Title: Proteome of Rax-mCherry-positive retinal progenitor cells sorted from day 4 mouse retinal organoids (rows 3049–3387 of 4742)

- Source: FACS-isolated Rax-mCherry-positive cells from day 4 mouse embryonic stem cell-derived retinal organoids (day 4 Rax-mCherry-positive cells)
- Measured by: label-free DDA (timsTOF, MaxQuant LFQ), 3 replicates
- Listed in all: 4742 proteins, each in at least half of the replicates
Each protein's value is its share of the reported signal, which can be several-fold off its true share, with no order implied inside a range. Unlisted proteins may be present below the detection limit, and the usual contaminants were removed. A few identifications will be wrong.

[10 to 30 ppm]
gene	name
Aagab	Alpha- and gamma-adaptin-binding protein p34
Abcd3	ATP-binding cassette sub-family D member 3
Abhd12	Lysophosphatidylserine lipase ABHD12
Abi2	Abl interactor 2
Acad11	Acyl-CoA dehydrogenase family member 11
Acd	Adrenocortical dysplasia protein
Acot2	Acyl-coenzyme A thioesterase 2, mitochondrial
Acss2	Acetyl-coenzyme A synthetase, cytoplasmic
Adam10	Disintegrin and metalloproteinase domain-containing protein 10
Adar	Double-stranded RNA-specific adenosine deaminase
Adnp2	Activity-dependent neuroprotector homeobox protein 2
Afg3l2	Mitochondrial inner membrane m-AAA protease component AFG3L2
Aif1l	Allograft inflammatory factor 1-like
Ajuba	LIM domain-containing protein ajuba
Ak1	Adenylate kinase isoenzyme 1
Ak3	GTP:AMP phosphotransferase AK3, mitochondrial
Akt1	RAC-alpha serine/threonine-protein kinase
Amdhd2	N-acetylglucosamine-6-phosphate deacetylase
Arhgap5	Rho GTPase-activating protein 5
Arid3a	AT-rich interactive domain-containing protein 3A
Arid3b	AT-rich interactive domain-containing protein 3B
Armcx2	Armadillo repeat-containing X-linked protein 2
Armcx3	Armadillo repeat-containing X-linked protein 3
Arpin	Arpin
Arxes2/Arxes1	Adipocyte-related X-chromosome expressed sequence 2
Asap2	Arf-GAP with SH3 domain, ANK repeat and PH domain-containing protein 2
Atg16l1	Autophagy-related protein 16-1
Atp5mk	ATP synthase F(0) complex subunit k, mitochondrial
Atp6v1c1	V-type proton ATPase subunit C 1
Atp6v1g1	V-type proton ATPase subunit G 1
Atpaf2	ATP synthase mitochondrial F1 complex assembly factor 2
Bag5	BAG family molecular chaperone regulator 5
Banp	Protein BANP
Basp1	Brain acid soluble protein 1
Bckdk	Branched-chain alpha-ketoacid dehydrogenase kinase
Bclaf1	Bcl-2-associated transcription factor 1
Bles03	UPF0696 protein C11orf68 homolog
Bnip1	Vesicle transport protein SEC20
Brd1	Bromodomain-containing protein 1
Bub1	Mitotic checkpoint serine/threonine-protein kinase BUB1
Capns1	Calpain small subunit 1
Ccdc43	Coiled-coil domain-containing protein 43
Ccz1	Vacuolar fusion protein CCZ1 homolog
Cdc45	Cell division control protein 45 homolog
Cdca5	Sororin
Cdk5	Cyclin-dependent kinase 5
Cebpz	CCAAT/enhancer-binding protein zeta
Cenph	Centromere protein H
Cenpq	Centromere protein Q
Cetn3	Centrin-3
Cfap36	Cilia- and flagella-associated protein 36
Clp1	Polyribonucleotide 5'-hydroxyl-kinase Clp1
Clptm1	Putative lipid scramblase CLPTM1
Cluh	Clustered mitochondria protein homolog
Cnot11	CCR4-NOT transcription complex subunit 11
Cog5	Conserved oligomeric Golgi complex subunit 5
Coil	Coilin
Commd6	COMM domain-containing protein 6
Coprs	Coordinator of PRMT5 and differentiation stimulator
Coq5	2-methoxy-6-polyprenyl-1,4-benzoquinol methylase, mitochondrial
Cox7a2l	Cytochrome c oxidase subunit 7A2-like, mitochondrial
Cpped1	Serine/threonine-protein phosphatase CPPED1
Creb1	Cyclic AMP-responsive element-binding protein 1
Cyb5r4	Cytochrome b5 reductase 4
Dad1	Dolichyl-diphosphooligosaccharide--protein glycosyltransferase subunit DAD1
Dctn3	Dynactin subunit 3
Ddx55	ATP-dependent RNA helicase DDX55
Degs1	Sphingolipid delta(4)-desaturase DES1
Dnaaf2	Protein kintoun
Dnajb12	DnaJ homolog subfamily B member 12
Dnmt3l	DNA (cytosine-5)-methyltransferase 3-like
Dohh	Deoxyhypusine hydroxylase
Dph2	2-(3-amino-3-carboxypropyl)histidine synthase subunit 2
Dpm1	Dolichol-phosphate mannosyltransferase subunit 1
Dtd1	D-aminoacyl-tRNA deacylase 1
E2f4	Transcription factor E2F4
Ecd	Protein ecdysoneless homolog
Eci1	Enoyl-CoA delta isomerase 1, mitochondrial
Eif1a	Eukaryotic translation initiation factor 1A
Eif2b5	Translation initiation factor eIF2B subunit epsilon
Eif4e2	Eukaryotic translation initiation factor 4E type 2
Elp6	Elongator complex protein 6
Epb41l2	Band 4.1-like protein 2
Epm2aip1	EPM2A-interacting protein 1
Ext2	Exostosin-2
Fam118a	Protein FAM118A
Farp1	FERM, ARHGEF and pleckstrin domain-containing protein 1
Fbxw11/Btrc	F-box/WD repeat-containing protein 11
Fignl2	Fidgetin-like protein 2
Fnbp4	Formin-binding protein 4
Foxp4	Forkhead box protein P4
Gabarapl1	Gamma-aminobutyric acid receptor-associated protein-like 1
Galk2	N-acetylgalactosamine kinase
Gfer	FAD-linked sulfhydryl oxidase ALR
Gga1	ADP-ribosylation factor-binding protein GGA1
Gkap1	G kinase-anchoring protein 1
Glmp	Glycosylated lysosomal membrane protein
Glrx	Glutaredoxin-1
Gmeb2	Glucocorticoid modulatory element-binding protein 2
Gosr2	Golgi SNAP receptor complex member 2
Grk2	Beta-adrenergic receptor kinase 1
Grk6	G protein-coupled receptor kinase 6
Gtf2a2	Transcription initiation factor IIA subunit 2
Gulp1	PTB domain-containing engulfment adapter protein 1
Gyg1	Glycogenin-1
Hacd3	Very-long-chain (3R)-3-hydroxyacyl-CoA dehydratase 3
Haus7	HAUS augmin-like complex subunit 7
Hdgfl3	Hepatoma-derived growth factor-related protein 3
Hikeshi	Protein Hikeshi
Hint2	Adenosine 5'-monophosphoramidase HINT2
Hmg20a	High mobility group protein 20A
Homer3	Homer protein homolog 3
Hsbp1	Heat shock factor-binding protein 1
Ift27	Intraflagellar transport protein 27 homolog
Ina	Alpha-internexin
Isoc2a	Isochorismatase domain-containing protein 2A
Jade3	Protein Jade-3
Jmjd1c	Probable JmjC domain-containing histone demethylation protein 2C
Katna1	Katanin p60 ATPase-containing subunit A1
Katnb1	Katanin p80 WD40 repeat-containing subunit B1
Kcmf1	E3 ubiquitin-protein ligase KCMF1
Kctd5	BTB/POZ domain-containing protein KCTD5
Kdm4a	Lysine-specific demethylase 4A
Kgd4	Alpha-ketoglutarate dehydrogenase component 4
Khdrbs3	KH domain-containing, RNA-binding, signal transduction-associated protein 3
Khnyn	Protein KHNYN
Kif13b	Kinesin-like protein
Klhl25	Kelch-like protein 25
Klhl9	Kelch-like protein 9
Knop1	Lysine-rich nucleolar protein 1
Krt18	Keratin, type I cytoskeletal 18
Lamtor1	Ragulator complex protein LAMTOR1
Lamtor2	Ragulator complex protein LAMTOR2
Lamtor5	Ragulator complex protein LAMTOR5
Lgmn	Legumain
Lrch3	DISP complex protein LRCH3
Lrrc42	Leucine-rich repeat-containing protein 42
Lrrc49	Leucine-rich repeat-containing protein 49
Lsm5	U6 snRNA-associated Sm-like protein LSm5
Luc7l	Putative RNA-binding protein Luc7-like 1
Maged1	Melanoma-associated antigen D1
Man2a1	Alpha-mannosidase 2
Map2k7	Dual specificity mitogen-activated protein kinase kinase 7
Map4k5	Mitogen-activated protein kinase kinase kinase kinase 5
Mapk7	Mitogen-activated protein kinase 7
Mau2	MAU2 chromatid cohesion factor homolog
Mcm8	DNA helicase MCM8
Me1	NADP-dependent malic enzyme
Mecp2	Methyl-CpG-binding protein 2
Med10	Mediator of RNA polymerase II transcription subunit 10
Med16	Mediator of RNA polymerase II transcription subunit 16
Med19	Mediator of RNA polymerase II transcription subunit 19
Mettl1	tRNA (guanine-N(7)-)-methyltransferase
Mettl14	N(6)-adenosine-methyltransferase non-catalytic subunit METTL14
Mff	Mitochondrial fission factor
Mios	GATOR2 complex protein MIOS
Mlf2	Myeloid leukemia factor 2
Mmgt1	ER membrane protein complex subunit 5
Mphosph10	U3 small nucleolar ribonucleoprotein protein MPP10
Mphosph8	M-phase phosphoprotein 8
Mpnd	MPN domain-containing protein
Mrpl16	Large ribosomal subunit protein uL16m
Mrpl27	Large ribosomal subunit protein bL27m
Mrpl43	Large ribosomal subunit protein mL43
Mrpl47	Large ribosomal subunit protein uL29m
Mrpl50	Large ribosomal subunit protein mL50
Mrps17	Small ribosomal subunit protein uS17m
Mrps24	Small ribosomal subunit protein uS3m
Mrps25	Small ribosomal subunit protein mS25
Mrps5	Small ribosomal subunit protein uS5m
Mtf2	Metal-response element-binding transcription factor 2
Mthfd2l	Bifunctional methylenetetrahydrofolate dehydrogenase/cyclohydrolase 2, mitochondrial
Mtmr2	Phosphatidylinositol-3,5-bisphosphate 3-phosphatase MTMR2
Mtmr7	Phosphatidylinositol-3-phosphate phosphatase MTMR7
Nabp2	SOSS complex subunit B1
Ndc80	Kinetochore protein NDC80 homolog
Ndrg3	Protein NDRG3
Ndufa7	NADH dehydrogenase [ubiquinone] 1 alpha subcomplex subunit 7
Ndufaf3	NADH dehydrogenase [ubiquinone] 1 alpha subcomplex assembly factor 3
Ndufb7	NADH dehydrogenase [ubiquinone] 1 beta subcomplex subunit 7
Nedd1	Protein NEDD1
Nenf	Neudesin
Nfu1	NFU1 iron-sulfur cluster scaffold homolog, mitochondrial
Nqo2	Ribosyldihydronicotinamide dehydrogenase [quinone]
Nr2f2	COUP transcription factor 2
Nr2f6	Nuclear receptor subfamily 2 group F member 6
Nsmce2	E3 SUMO-protein ligase NSE2
Nsun5	28S rRNA (cytosine-C(5))-methyltransferase
Nt5c3a	Cytosolic 5'-nucleotidase 3A
Ntan1	Protein N-terminal asparagine amidohydrolase
Nubpl	Iron-sulfur cluster transfer protein NUBPL
Nudt14	Uridine diphosphate glucose pyrophosphatase NUDT14
Nuf2	Kinetochore protein Nuf2
Nynrin	Protein NYNRIN
Ogfod1	Prolyl 3-hydroxylase OGFOD1
P4ha2	Prolyl 4-hydroxylase subunit alpha-2
Pan2	PAN2-PAN3 deadenylation complex catalytic subunit Pan2
Pard3	Partitioning defective 3 homolog
Pawr	PRKC apoptosis WT1 regulator protein
Paxip1	PAX-interacting protein 1
Pcbd1	Pterin-4-alpha-carbinolamine dehydratase
Pex5	Peroxisomal targeting signal 1 receptor
Pgpep1	Pyroglutamyl-peptidase 1
Phc2	Polyhomeotic-like protein 2
Pias1	E3 SUMO-protein ligase PIAS1
Pigt	GPI-anchor transamidase component PIGT
Pik3c2a	Phosphatidylinositol 4-phosphate 3-kinase C2 domain-containing subunit alpha
Pik3c3	Phosphatidylinositol 3-kinase catalytic subunit type 3
Pip4k2c	Phosphatidylinositol 5-phosphate 4-kinase type-2 gamma
Plch1	1-phosphatidylinositol 4,5-bisphosphate phosphodiesterase eta-1
Pld3	5'-3' exonuclease PLD3
Plekha5	Pleckstrin homology domain containing, family A member 5
Pmf1	Polyamine-modulated factor 1
Pms1	PMS1 homolog 1, mismatch repair system component
Poglut3	Protein O-glucosyltransferase 3
Polr2l	DNA-directed RNA polymerases I, II, and III subunit RPABC5
Polr3a	DNA-directed RNA polymerase
Pomp	Proteasome maturation protein
Pphln1	Periphilin-1
Ppil4	Peptidyl-prolyl cis-trans isomerase-like 4
Ppp2r5c	Serine/threonine-protein phosphatase 2A 56 kDa regulatory subunit gamma isoform
Ppp2r5e	Serine/threonine-protein phosphatase 2A 56 kDa regulatory subunit epsilon isoform
Ppp3r1	Calcineurin subunit B type 1
Prcc	Papillary Renal Cell carcinoma (Translocation-associated)
Prkaa1	5'-AMP-activated protein kinase catalytic subunit alpha-1
Prorsd1	Prolyl-tRNA synthetase associated domain-containing protein 1
Psap	Prosaposin
Ptrhd1	Putative peptidyl-tRNA hydrolase PTRHD1
Pura	Transcriptional activator protein Pur-alpha
Pwwp3a	PWWP domain-containing DNA repair factor 3A
Q922M7	Ashwin
QNG1	Queuosine 5'-phosphate N-glycosylase/hydrolase
R3hcc1	R3H and coiled-coil domain-containing protein 1
Rab3gap1	Rab3 GTPase-activating protein catalytic subunit
Racgap1	Rac GTPase-activating protein 1
Rad50	DNA repair protein RAD50
Ralgapb	Ral GTPase-activating protein subunit beta
Raph1	Ras association (RalGDS/AF-6) and pleckstrin homology domains 1
Rbm27	RNA-binding protein 27
Rbm4b	RNA-binding protein 4B
Rbms1	RNA-binding motif, single-stranded-interacting protein 1
RETBP_HUMAN	
Rfk	Riboflavin kinase
Rilpl1	RILP-like protein 1
Riok2	Serine/threonine-protein kinase RIO2
Rmnd5a	E3 ubiquitin-protein ligase RMND5A
Rnf126	E3 ubiquitin-protein ligase RNF126
Romo1	Reactive oxygen species modulator 1
Rps19bp1	Active regulator of SIRT1
Rras2	Ras-related protein R-Ras2
Rrbp1	Ribosome-binding protein 1
Rsbn1	Lysine-specific demethylase 9
Rybp	RING1 and YY1-binding protein
Sacm1l	Phosphatidylinositol-3-phosphatase SAC1
Scaf4	SR-related and CTD-associated factor 4
Scamp3	Secretory carrier-associated membrane protein 3
Scarb2	Lysosome membrane protein 2
Sdf2	Stromal cell-derived factor 2
Sdf4	45 kDa calcium-binding protein
Sdhaf2	Succinate dehydrogenase assembly factor 2, mitochondrial
Sec16a	Protein transport protein Sec16A
Senp6	Sentrin-specific protease 6
Setd6	N-lysine methyltransferase SETD6
Sigmar1	Sigma non-opioid intracellular receptor 1
Sin3b	Paired amphipathic helix protein Sin3b
Ska3	SKA complex subunit 3
Slc12a7	Solute carrier family 12 member 7
Slc16a1	Monocarboxylate transporter 1
Slc25a22	Mitochondrial glutamate carrier 1
Slc39a7	Zinc transporter SLC39A7
Slc4a7	Sodium bicarbonate cotransporter 3
Slc7a6	Y+L amino acid transporter 2
Smap	Small acidic protein
Smpd2	Sphingomyelin phosphodiesterase 2
Sox1	Transcription factor SOX-1
Sox21	Transcription factor SOX-21
Sparc	SPARC
Srsf11	Serine and arginine-rich splicing factor 11
Srsf2	Serine/arginine-rich splicing factor 2
Srsf5	Serine/arginine-rich splicing factor 5
Stk4	Serine/threonine-protein kinase 4
Strip1	Striatin-interacting protein 1
Supt7l	STAGA complex 65 subunit gamma
Syf2	Pre-mRNA-splicing factor SYF2
Tars2	Threonine--tRNA ligase, mitochondrial
Tasor2	Protein TASOR 2
Tbc1d13	TBC1 domain family member 13
Tcf7l1	Transcription factor 7-like 1
Tdrd3	Tudor domain-containing protein 3
Tdrd7	Tudor domain-containing protein 7
Tent4b	Terminal nucleotidyltransferase 4B
Tfb1m	Dimethyladenosine transferase 1, mitochondrial
Thg1l	Probable tRNA(His) guanylyltransferase
Thyn1	Thymocyte nuclear protein 1
Tjp2	Tight junction protein 2
Tmco1	Calcium load-activated calcium channel
Tmx3	Protein disulfide-isomerase TMX3
Tnfaip8	Tumor necrosis factor alpha-induced protein 8
Tox4	TOX high mobility group box family member 4
Tp53	Cellular tumor antigen p53
Tp53rkb	EKC/KEOPS complex subunit Tp53rkb
Trmt10a	tRNA methyltransferase 10 homolog A
Tsc22d1	TSC22 domain family protein 1
Tsen54	tRNA-splicing endonuclease subunit Sen54
Tspan6	Tetraspanin-6
Tubgcp4	Gamma-tubulin complex component 4
Uap1	UDP-N-acetylhexosamine pyrophosphorylase
Ube3c	Ubiquitin-protein ligase E3C
Ubr1	E3 ubiquitin-protein ligase UBR1
Ubxn4	UBX domain-containing protein 4
Ufsp2	Ufm1-specific protease 2
Usf1	Upstream stimulatory factor 1
Usp38	Ubiquitin carboxyl-terminal hydrolase 38
Virma	Protein virilizer homolog
Vps16	Vacuolar protein sorting-associated protein 16 homolog
Vps26c	Vacuolar protein sorting-associated protein 26C
Vps37c	Vacuolar protein sorting-associated protein 37C
Wasf2	Actin-binding protein WASF2
Washc1	WASH complex subunit 1
Wasl	Actin nucleation-promoting factor WASL
Wdr37	WD repeat-containing protein 37
Wdr45b	WD repeat domain phosphoinositide-interacting protein 3
Wdr89	WD repeat-containing protein 89
Wls	Protein wntless homolog
Wrap53	Telomerase Cajal body protein 1
Xrcc1	DNA repair protein XRCC1
Yeats4	YEATS domain-containing protein 4
Zc3h4	Zinc finger CCCH domain-containing protein 4
Zfand1	AN1-type zinc finger protein 1
Zfand6	AN1-type zinc finger protein 6
Zfp280b	Zinc finger protein 280B
Zfp292	Zinc finger protein 292
Zfp334	Zinc finger protein 334
Zmiz1	Zinc finger MIZ domain-containing protein 1
Zmym3	Zinc finger MYM-type protein 3
Znf143	Zinc finger protein 143
Znf608	Zinc finger protein 608
Znhit6	Box C/D snoRNA protein 1
Zranb3	DNA annealing helicase and endonuclease ZRANB3